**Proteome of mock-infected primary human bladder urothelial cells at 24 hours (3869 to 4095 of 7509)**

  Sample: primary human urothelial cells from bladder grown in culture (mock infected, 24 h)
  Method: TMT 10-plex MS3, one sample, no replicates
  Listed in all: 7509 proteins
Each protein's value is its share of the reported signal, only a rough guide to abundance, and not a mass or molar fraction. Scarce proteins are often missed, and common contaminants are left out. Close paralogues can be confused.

| Rank | Symbol | Amount (ppm) |
| --- | --- | --- |
| 3869 | SCARB1 | 63 |
| 3870 | DNAJB4 | 63 |
| 3871 | POLI | 63 |
| 3872 | TRAM1 | 63 |
| 3873 | MTUS1 | 63 |
| 3874 | TRIP13 | 63 |
| 3875 | MOB3A | 63 |
| 3876 | DENND2D | 63 |
| 3877 | CD2BP2 | 63 |
| 3878 | RCOR1 | 63 |
| 3879 | C19orf53 | 63 |
| 3880 | METTL16 | 63 |
| 3881 | PARD6G | 63 |
| 3882 | LLGL2 | 63 |
| 3883 | BACH1 | 63 |
| 3884 | CFAP20 | 63 |
| 3885 | WDR37 | 63 |
| 3886 | NDUFB5 | 63 |
| 3887 | CISD1 | 63 |
| 3888 | NCALD | 62 |
| 3889 | MSTO1 | 62 |
| 3890 | MAPK13 | 62 |
| 3891 | PDZD11 | 62 |
| 3892 | SLC12A6 | 62 |
| 3893 | IRF3 | 62 |
| 3894 | FAM162A | 62 |
| 3895 | UTP3 | 62 |
| 3896 | UGT1A5 | 62 |
| 3897 | ITFG1 | 62 |
| 3898 | CD109 | 62 |
| 3899 | C7orf25 | 62 |
| 3900 | SURF2 | 62 |
| 3901 | C1orf50 | 62 |
| 3902 | ABCB7 | 62 |
| 3903 | NCBP3 | 62 |
| 3904 | NGDN | 62 |
| 3905 | SEPTIN4 | 62 |
| 3906 | PPIP5K2 | 62 |
| 3907 | DHPS | 62 |
| 3908 | SCRN3 | 62 |
| 3909 | S100A4 | 62 |
| 3910 | MPZL1 | 62 |
| 3911 | TOLLIP | 62 |
| 3912 | BAP1 | 62 |
| 3913 | MMAA | 62 |
| 3914 | MFN1 | 62 |
| 3915 | P3H2 | 62 |
| 3916 | CLSTN1 | 62 |
| 3917 | PLEKHM2 | 62 |
| 3918 | UBE2F | 62 |
| 3919 | MIPEP | 62 |
| 3920 | CNOT9 | 62 |
| 3921 | DECR2 | 62 |
| 3922 | NDUFS4 | 62 |
| 3923 | COL4A2 | 62 |
| 3924 | SELENOS | 62 |
| 3925 | GCDH | 62 |
| 3926 | DUS3L | 62 |
| 3927 | FUCA2 | 62 |
| 3928 | KDSR | 61 |
| 3929 | TFB2M | 61 |
| 3930 | ADPRS | 61 |
| 3931 | CADPS | 61 |
| 3932 | SCARB2 | 61 |
| 3933 | POGLUT2 | 61 |
| 3934 | NEFL | 61 |
| 3935 | DPM1 | 61 |
| 3936 | TANK | 61 |
| 3937 | ZNF800 | 61 |
| 3938 | ARHGEF37 | 61 |
| 3939 | ATP1B3 | 61 |
| 3940 | PLAU | 61 |
| 3941 | WDR55 | 61 |
| 3942 | CFAP97 | 61 |
| 3943 | FHIP2A | 61 |
| 3944 | GCOM1 | 61 |
| 3945 | YIPF4 | 61 |
| 3946 | NPTN | 61 |
| 3947 | MCUB | 61 |
| 3948 | SLC20A1 | 61 |
| 3949 | MRM1 | 61 |
| 3950 | RPP38 | 61 |
| 3951 | ACOT11 | 61 |
| 3952 | SMARCA2 | 61 |
| 3953 | CEP97 | 61 |
| 3954 | POLR2D | 61 |
| 3955 | EGLN1 | 61 |
| 3956 | NUBPL | 61 |
| 3957 | WTAP | 61 |
| 3958 | EIF2B4 | 61 |
| 3959 | PBXIP1 | 61 |
| 3960 | IRF2 | 61 |
| 3961 | VAC14 | 60 |
| 3962 | SETD1A | 60 |
| 3963 | MBOAT7 | 60 |
| 3964 | ERCC2 | 60 |
| 3965 | SMPD4 | 60 |
| 3966 | ABHD14B | 60 |
| 3967 | EXOSC2 | 60 |
| 3968 | FADS1 | 60 |
| 3969 | LRRC42 | 60 |
| 3970 | YEATS2 | 60 |
| 3971 | ACBD6 | 60 |
| 3972 | MAOB | 60 |
| 3973 | USP28 | 60 |
| 3974 | DNAJC21 | 60 |
| 3975 | RPRD1B | 60 |
| 3976 | RELB | 60 |
| 3977 | REEP4 | 60 |
| 3978 | RIOK2 | 60 |
| 3979 | GATC | 60 |
| 3980 | KLHL13 | 60 |
| 3981 | EIPR1 | 60 |
| 3982 | MTMR9 | 60 |
| 3983 | ANKRD11 | 60 |
| 3984 | MAPK6 | 60 |
| 3985 | PRIM2 | 60 |
| 3986 | ARPIN | 60 |
| 3987 | NIP7 | 60 |
| 3988 | RASA2 | 60 |
| 3989 | MRPL22 | 60 |
| 3990 | UQCRQ | 60 |
| 3991 | CINP | 60 |
| 3992 | RAB5B | 60 |
| 3993 | LTBP1 | 60 |
| 3994 | ANO10 | 60 |
| 3995 | MRPL37 | 60 |
| 3996 | PIP4K2C | 60 |
| 3997 | GTF2B | 60 |
| 3998 | MBD1 | 59 |
| 3999 | RLIG1 | 59 |
| 4000 | BAG2 | 59 |
| 4001 | MAP7D3 | 59 |
| 4002 | DAXX | 59 |
| 4003 | PITHD1 | 59 |
| 4004 | RNF114 | 59 |
| 4005 | FHIP1B | 59 |
| 4006 | FAIM | 59 |
| 4007 | DDX59 | 59 |
| 4008 | WDR4 | 59 |
| 4009 | MOB4 | 59 |
| 4010 | FPGS | 59 |
| 4011 | TMEM209 | 59 |
| 4012 | CPT1A | 59 |
| 4013 | QKI | 59 |
| 4014 | KDM5C | 59 |
| 4015 | MGME1 | 59 |
| 4016 | DAP | 59 |
| 4017 | HMGCR | 59 |
| 4018 | PTRH2 | 59 |
| 4019 | CWF19L2 | 59 |
| 4020 | COMMD6 | 59 |
| 4021 | PRKACA | 59 |
| 4022 | ADGRL2 | 59 |
| 4023 | PLA2G4A | 59 |
| 4024 | TXNIP | 59 |
| 4025 | VPS13D | 59 |
| 4026 | SELENBP1 | 59 |
| 4027 | ANXA8 | 59 |
| 4028 | TRAPPC10 | 59 |
| 4029 | PBK | 59 |
| 4030 | MRPL48 | 59 |
| 4031 | DNAJB2 | 58 |
| 4032 | DHRS11 | 58 |
| 4033 | RAB32 | 58 |
| 4034 | HECTD3 | 58 |
| 4035 | BEND3 | 58 |
| 4036 | TCP11L1 | 58 |
| 4037 | NRBP1 | 58 |
| 4038 | CXorf38 | 58 |
| 4039 | INPP1 | 58 |
| 4040 | ECD | 58 |
| 4041 | TRIM47 | 58 |
| 4042 | B3GAT3 | 58 |
| 4043 | OSBPL2 | 58 |
| 4044 | ATP5MG | 58 |
| 4045 | GALK2 | 58 |
| 4046 | SCO2 | 58 |
| 4047 | NEXN | 58 |
| 4048 | RIDA | 58 |
| 4049 | NOP10 | 58 |
| 4050 | ZFYVE26 | 58 |
| 4051 | SERGEF | 58 |
| 4052 | CERS2 | 58 |
| 4053 | MTO1 | 58 |
| 4054 | PAFAH1B3 | 58 |
| 4055 | CHMP4A | 58 |
| 4056 | PPIC | 58 |
| 4057 | SLC30A5 | 58 |
| 4058 | CCNB1 | 58 |
| 4059 | ZMYM1 | 58 |
| 4060 | CRIP2 | 58 |
| 4061 | MTX1 | 58 |
| 4062 | IGFBP7 | 58 |
| 4063 | VARS2 | 58 |
| 4064 | RRAS2 | 58 |
| 4065 | SLC12A4 | 58 |
| 4066 | GLT8D1 | 58 |
| 4067 | MTMR1 | 58 |
| 4068 | KIAA0319L | 58 |
| 4069 | STX5 | 57 |
| 4070 | ARID4B | 57 |
| 4071 | RNASEL | 57 |
| 4072 | ARGLU1 | 57 |
| 4073 | NDRG3 | 57 |
| 4074 | FBLN1 | 57 |
| 4075 | DBR1 | 57 |
| 4076 | RNASET2 | 57 |
| 4077 | RAF1 | 57 |
| 4078 | SENP3 | 57 |
| 4079 | GMPPB | 57 |
| 4080 | NEK4 | 57 |
| 4081 | RNF14 | 57 |
| 4082 | MAPRE3 | 57 |
| 4083 | REEP3 | 57 |
| 4084 | GNB1 | 57 |
| 4085 | PITPNM1 | 57 |
| 4086 | PTGS1 | 57 |
| 4087 | PPP3CC | 57 |
| 4088 | RAB27A | 57 |
| 4089 | PHC2 | 57 |
| 4090 | MMS19 | 57 |
| 4091 | CFAP298 | 57 |
| 4092 | ELMO3 | 57 |
| 4093 | MICU2 | 57 |
| 4094 | SIRT5 | 57 |
| 4095 | SECISBP2L | 57 |